## Saliva proteome of uninfected female Anopheles gambiae mosquitoes (mouse blood-fed controls)

Saliva was collected by forced salivation: cold-sedated female Anopheles gambiae had their mouthparts inserted into pipette tips holding buffer with pilocarpine, a cholinergic drug that stimulates secretion. These mosquitoes were blood-fed on uninfected mice at the same time as a cohort fed on Plasmodium berghei-infected mice, and serve as the uninfected comparison. Mosquito saliva carries proteins that counter host haemostasis and inflammation, such as apyrase, the D7 family and antiplatelet proteins.

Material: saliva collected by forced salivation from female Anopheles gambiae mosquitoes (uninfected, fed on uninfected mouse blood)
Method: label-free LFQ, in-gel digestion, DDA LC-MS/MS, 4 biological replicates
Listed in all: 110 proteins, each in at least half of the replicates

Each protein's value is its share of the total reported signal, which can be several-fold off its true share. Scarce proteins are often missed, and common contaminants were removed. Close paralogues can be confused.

rank	symbol	protein	share (%)	found_in
1	AGAP006421	antigen 5 related protein 1	41	4/4
2	AgaP_AGAP011026	Apyrase	9.6	4/4
3	AGAP001826	lipophorin	7	4/4
4	AGAP009917		6.5	4/4
5	AGAP004977	prophenoloxidase 6	5.6	4/4
6	AGAP006258	prophenoloxidase 2	3.4	4/4
7	AGAP009918		3.2	4/4
8	MAL1	Salivary alpha-glucosidase	2.5	4/4
9	AGAP011971	Ser/Thr protein phosphatase/nucleotidase	2	4/4
10	AGAP000376	Transferrin	1.3	4/4
11	AGAP000609	salivary gland protein 1-like 5	1	4/4
12	AGAP000607	salivary gland protein 1-like 3	0.78	4/4
13	AGAP029195	Heme peroxidase 12	0.75	4/4
14	AGAP003139	serine protease inhibitor (serpin) 9	0.71	4/4
15	AGAP003095	yellow protein	0.67	4/4
16	D7L1	Long form salivary protein D7L1	0.67	4/4
17	D7L2	Long form salivary protein D7L2	0.64	4/4
18	AGAP004975	prophenoloxidase 3	0.6	3/4
19	SG1f	Saglin	0.59	4/4
20	AGAP010968	CLIP-domain serine protease	0.59	4/4
21	AGAP009974	Anopheline antiplatelet protein	0.58	4/4
22	AGAP011792	CLIP-domain serine protease	0.56	4/4
23	AGAP009751	angiotensin-converting enzyme 2	0.5	4/4
24	AGAP011369	gelsolin	0.5	4/4
25	AGAP012616	prophenoloxidase 5	0.49	4/4
26	CLIPB4	CLIP domain-containing serine protease B4	0.43	4/4
27	AgaP_AGAP000150	Salivary protein gSG6	0.4	4/4
28	AGAP004455	3-glucan binding protein	0.39	4/4
29	AGAP000162	Cystathionine beta-synthase	0.39	4/4
30	AGAP010658	unspecified product	0.38	4/4
31	AGAP008364	thioester-containing protein 15	0.36	4/4
32	AGAP002925	poly(U)-specific endoribonuclease	0.36	4/4
33	AGAP011789	CLIP-domain serine protease	0.31	4/4
34	AGAP009502	unspecified product	0.27	3/4
35	D7r4	Short form salivary protein D7R4	0.27	4/4
36	AGAP005837	carboxylesterase	0.25	4/4
37	AGAP002032	unspecified product	0.23	4/4
38	AGAP000679	Aminoacylase	0.21	4/4
39	AGAP007737	unspecified product	0.2	4/4
40	AGAP000611	salivary gland protein 1-like 4	0.18	4/4
41	AGAP003691	unspecified product	0.18	4/4
42	Act5C	Actin-5C	0.18	4/4
43	AGAP005822	unspecified product	0.17	4/4
44	AGAP008060	imaginal disc growth factor 2	0.17	4/4
45	AGAP000612	salivary gland protein 1	0.17	4/4
46	AGAP010815	Thioester-containing protein 1	0.16	4/4
47	AGAP004775	Xaa-Pro dipeptidase	0.15	4/4
48	D7r2	Short form salivary protein D7R2	0.15	4/4
49	AGAP011788	CLIP-domain serine protease	0.13	4/4
50	AGAP000548	salivary gland protein 1-like 2	0.13	4/4
51	AgaP_AGAP001374	Salivary protein TRIO	0.13	4/4
52	AGAP001662	unspecified product	0.1	4/4
53	AGAP004596	pyruvate kinase	0.099	4/4
54	AGAP003251	CLIP-domain serine protease	0.092	4/4
55	AGAP002414	carboxypeptidase D	0.089	4/4
56	AGAP002557	glucose dehydrogenase (acceptor)	0.089	4/4
57	AGAP009556	unspecified product	0.08	4/4
58	AGAP008284	D7 short form salivary protein	0.074	3/4
59	AGAP006220	aldehyde oxidase	0.073	4/4
60	AGAP004324	Protein yellow	0.062	4/4
61	AGAP008061	imaginal disc growth factor 4	0.058	4/4
62	AGAP029820	unspecified product	0.05	4/4
63	PPO8	Phenoloxidase 8	0.049	4/4
64	AGAP004855	CLIP-domain serine protease	0.046	4/4
65	AGAP004981	prophenoloxidase 4	0.045	3/4
66	AGAP000862	alpha 1,3-glucosidase	0.044	2/4
67	AGAP005865	fumarylacetoacetase	0.044	3/4
68	AGAP008369	unspecified product	0.039	4/4
69	AGAP007033	Anopheles Plasmodium-responsive Leucine-Rich Repeat 1C	0.036	3/4
70	AGAP001377	serine protease inhibitor (serpin) 11	0.036	4/4
71	AGAP010733	Vanin-like protein 1	0.035	3/4
72	AGAP005381	hexosaminidase	0.032	3/4
73	AGAP009251	unspecified product	0.03	3/4
74	AGAP008807	unspecified product	0.028	3/4
75	AGAP009623	glyceraldehyde 3-phosphate dehydrogenase	0.026	4/4
76	D7r3	Short form salivary protein D7R3	0.025	2/4
77	AGAP011780	CLIP-domain serine protease	0.023	3/4
78	AGAP006278	unspecified product	0.023	3/4
79	AGAP009670	serine protease inhibitor (serpin) 4	0.022	3/4
80	AGAP007347	Lysozyme c-1	0.019	2/4
81	AGAP002464	secreted ferritin G subunit	0.018	2/4
82	AGAP004802	4-hydroxyphenylpyruvate dioxygenase	0.018	3/4
83	AGAP002465	ferritin heavy chain	0.017	2/4
84	AGAP004904	Catalase	0.017	3/4
85	AGAP002317	amylase	0.014	4/4
86	AGAP005860	phosphoglucomutase	0.014	2/4
87	AGAP006371	amyrel	0.014	2/4
88	AGAP007939	starch phosphorylase	0.014	3/4
89	SRPN2	Serine protease inhibitor 2	0.012	2/4
90	AGAP001200	glycogen debranching enzyme	0.01	3/4
91	AGAP009922	salivary purine nucleosidase	0.0097	3/4
92	CLIPB8	CLIP domain-containing serine protease B8	0.0093	2/4
93	AGAP011347	Arylsulfatase b	0.0085	2/4
94	AGAP001219	tubulin alpha-4A chain	0.0077	2/4
95	AGAP028728	CLIP-domain serine protease	0.0076	3/4
96	AGAP012885	Histone H4	0.0075	2/4
97	AGAP005693	leucine-rich immune protein (Coil-less)	0.0072	2/4
98	AGAP010530	CLIP-domain serine protease	0.0065	2/4
99	AGAP009176	fatty acid synthase, animal type	0.0062	2/4
100	AGAP001065	glycine hydroxymethyltransferase	0.0061	2/4
101	AGAP005625	Class A Scavenger Receptor (SRCR domain) with Serine Protease domain.	0.0056	2/4
102	AGAP012167	phosphoglucose isomerase (glucose-6-phosphate isomerase)	0.0054	3/4
103	AGAP007918	xanthine dehydrogenase/oxidase	0.0053	2/4
104	AGAP029732	unspecified product	0.0045	2/4
105	AGAP004334	salivary gland protein 5	0.0044	2/4
106	AGAP011791	CLIP-domain serine protease	0.0042	2/4
107	AGAP002091	phosphoribosylformylglycinamidine synthase	0.0027	2/4
108	AGAP012577	unspecified product	0.0025	3/4
109	AGAP001423	Bifunctional purine biosynthesis protein	0.00069	2/4
110	AGAP009033	heme peroxidase 2	0.00051	2/4

Antigen 5 related protein 1 ranks far above everything else, followed by apyrase, which fits known anopheline saliva. Several proteins normally circulating in hemolymph also rank high, including lipophorin, prophenoloxidases 6 and 2, and transferrin. Forced salivation may carry over some hemolymph, so part of this signal could come from collection rather than secretion. Values are each protein's percentage share of total iBAQ in the pooled saliva, not absolute amounts.